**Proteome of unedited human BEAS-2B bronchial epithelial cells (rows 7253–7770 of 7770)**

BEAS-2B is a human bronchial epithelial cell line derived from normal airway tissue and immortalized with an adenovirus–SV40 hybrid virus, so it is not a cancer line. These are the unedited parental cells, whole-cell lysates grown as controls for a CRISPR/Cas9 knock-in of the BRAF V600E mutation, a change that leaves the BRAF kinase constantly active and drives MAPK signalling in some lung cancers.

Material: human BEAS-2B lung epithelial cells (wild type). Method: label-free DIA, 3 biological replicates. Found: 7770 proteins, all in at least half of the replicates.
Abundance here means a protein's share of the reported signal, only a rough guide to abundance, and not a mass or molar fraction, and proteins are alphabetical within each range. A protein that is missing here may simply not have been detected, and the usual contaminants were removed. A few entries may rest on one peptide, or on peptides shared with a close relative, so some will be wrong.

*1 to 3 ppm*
ABCC3; ABHD8; ACAP3; ADAMTSL1; ADAT2; ADCY7; ADPRM; AKAP5; ANAPC11; ANKRD16; ANKS3; ANO8; ANXA10; AP1S2; AP3S2; APPBP2; ARFGEF3; ARHGEF35/ARHGEF5; ARL6; ARSK; ARV1; ASXL1; ATF7; ATP5F1E/ATP5F1EP2; BAZ2B; BEND3; BICRA; BIRC5; BLTP1.
BMPER; BMPR1B/BMPR1A; BPHL; C11orf68; C18orf32; C1orf43; CA9; CABLES1; CADM3; CALCA; CAMKK1; CARD6; CBLB; CCDC15; CCNC; CCNT2; CCSER2; CCT6B; CD99L2; CDK2AP1; CDK8; CDKN3; CECR9; CELSR3; CENPP; CEP128; CEP152; CEPT1; CES2.
CFLAR; CHD9; CHST12; CIBAR1; CINP; CLCN3; CLCN6; CLDND1; CNNM2; CNST; COBLL1; COL7A1; COMMD6; CPNE7; CRY1; CSF1; CSGALNACT2; CTDSP1; CTF1; CYB5R4; CYGB; CYP2U1; CYP4F22; DCPS; DDA1; DFFB; DGCR6/DGCR6L; DGKH; DHDDS.
DNAJC14; DNAJC18; DOCK2; DOLK; DOP1A; DOT1L; E2F6; EDEM2; EFCAB5; EFHC1; EGR1; EIF1B; ENGASE; ERICH5; ERN1; ERRFI1; ETFRF1; EVL; EXT1; EYA2; FAM185A; FAM50B; FAM98C; FANCE; FAS; FASTK; FBF1; FBLN1; FBRS.
FBXO11; FCRL2; FSTL3; FUNDC1; GAN; GDF5; GDPD1; GFER; GJC1; GLI3; GPR161; GPRASP2; GRAMD4; GUCD1; HAL; HDDC3; HERC3; HEXIM2; HIVEP2; HMGCR; HOXB9; HSP90AA2P; HSPBAP1; ICAM5; ICE1; IDNK; IFFO1/IFFO2; IFI30; IFRD1.
IFT20; IFT46; IFT70B; IGFBP4; IL1A; IL4I1; INA; IQCB1; IRAK2; IRS1; JCAD; JDP2; JMJD7; JRKL; KANK1; KAT2A; KAZN; KDM4C; KDM4D; KIF24; KIF5C; KIR2DL2; KLHDC10; KLHDC3; KLHL15; KLHL25; KPNA5; LAMTOR5; LATS2.
LHFPL2; LHFPL6; LIAS; LIMS2; LLGL2; LMOD1; LNX2; LRP11; LRP5; LSM12; LTBP3; LTBR; LYPD3; LYST; MALSU1; MANBAL; MANEA; MAP1A; MAP2K5; MAPK4/MAPK6; MAPK8IP3; MAPKAP1; MCC; MCM8; MCRIP2; METTL6; MGMT; MID1IP1; MIEF2.
MIIP; MRPL33; MRPL42; MTBP; MTF1; MTIF3; MTRF1; MTRF1L; MYBL1; MYH15; MYO10; MYORG; NAIF1; NAP1L5; NBEA; NDUFC2-KCTD14/NDUFC2; NES; NFATC4; NFIL3; NFKBIL1; NHSL1; NINJ1; NLRP1; NOX4; NSD1; NSUN3; NUCKS1; OAF; OBI1.
OFD1; OSBPL7; OSCP1; OXLD1; PACS2; PALB2; PAQR4; PCGF2; PDE7A; PEX5; PEX7; PHF20; PKNOX1; PLCD4; PLD2; PLEKHG2; PLEKHH2; PLEKHO1; PLPP2; PLXNB3; POLM; POM121; PPFIA3; PPP1R12B; PRDM10; PRDM15; PRKD1; PRR14L; PSG5.
PTPRB; PUS10; R3HCC1L; RAB20; RAB29; RAB38; RAB40B/RAB40C; RAB42; RAC2; RAD9A; RARB; RBMS3; RCE1; RELB; RELL1; RFXANK; RGL1; RGS3; RIN2; RLIM; RNF121; RPL26L1; RPUSD4; RUBCN; S1PR2; SANBR; SCAND1; SCARA3; SDC3.
SELENOH; SEMA4C; SEMA7A; SETMAR; SFR1; SFXN2; SFXN5; SGK3; SH3BP5L; SH3RF3; SHROOM3; SKIL; SLC19A2; SLC25A36; SLC29A2; SLC2A3; SLC35B3; SLC8A1; SLC8B1; SLF1; SMDT1; SNAP47; SNAPC5; SOWAHD; SREK1IP1; SS18; SS18L1; SSH1; ST7.
STBD1; STC2; STN1; STX11; STYX; SUV39H2; TAB3; TADA2A; TASP1; TBC1D7; TCTN1; TDRD3; TGFBR3; THAP10; THAP3; THAP4; TIGD2; TIMM17B; TMED3; TMEM168; TMEM271; TMEM67; TMEM97; TMT1B; TNFRSF10D; TNFRSF1A; TOPORS; TP73; TPGS2.
TRANK1; TRMT2B; TSPYL4; TTC12; TXNL4B; UBR3; UBXN2B; USP12; USP20; USP31; USP35; USP37; USP38; USP46; USP6NL; VAMP4; VGLL3; WDR53; WDR89; WDTC1; WEE1; XRCC2; ZBED1; ZBED4; ZC2HC1A; ZC3H12C; ZCRB1; ZFAND2B; ZFP36L1.
ZFP36L2; ZFYVE26; ZNF101; ZNF189; ZNF268; ZNF460; ZNF581; ZNF595; ZNF646; ZNF732/ZNF682/ZNF141/…; ZNF791; ZRANB1; ZSWIM9; ZYG11A.

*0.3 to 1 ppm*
ADAMTS12; ADGRA3; ADORA2B; ALKBH8; ANKRD39; ARHGEF10L; ARHGEF26; ASB9; ATF3; ATG4A; ATP6V1G2; ATRIP; BCLAF3.
BICRAL; BORA; C1orf216; CCNE2; CDCA7; CDKL5; CETN3; CFAP47; CPA2; CRAMP1; DCAF12; DHRSX; DMWD.
DNAAF2; DNAJC12; EDARADD; EIF2AK1; ELOVL2; ENTREP3; FAIM; FAM219A; FBXO6; FBXW9; FITM2; FLVCR1; FOXC1.
FRRS1; FURIN; GABARAP/GABARAPL1; GANC; GLMP; GPSM3; HDAC5; HOMER1; HOXA5; HSF2; IQGAP2; JMJD4; KIAA1958.
LIPT2; LPAR2; MAML1; MFSD9; MIX23; MNS1; NAV2; NAV3; NOCT; NRIP3; PABIR2; PANX3; PHF11.
PINK1; PLXNA2; POMT1; PPP1R15B; PPP1R3G; PPP1R9A; PRXL2C; PTGR3; RNF6; ROBO1; SCN5A; SEMA4D; SESN2.
SETD9; SFMBT2; SH3RF2; SMAD1; SMCR8; SPIRE2; STARD4; STC1; TBX3; TCF4; THAP1; THSD4; TMEM14DP/TMEM14B.
TNKS; TRAK1; TRMT44; TTC21B; UNC5A/UNC5B; USP18; USP54; VOPP1; WDR90; WTIP; ZBTB14; ZBTB24; ZC3H6.
ZFHX2; ZNF146; ZNF22; ZNF280D; ZNF324/ZNF324B; ZNF416; ZNF574; ZNF639; ZNF655; ZNF689; ZNF770; ZNF780A; ZNF865.
ZSCAN22.

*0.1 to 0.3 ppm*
ABHD2; APOL3; ASTE1; ATG4C; CBX2; CEP20; DTD2; KLHL36; NRGN.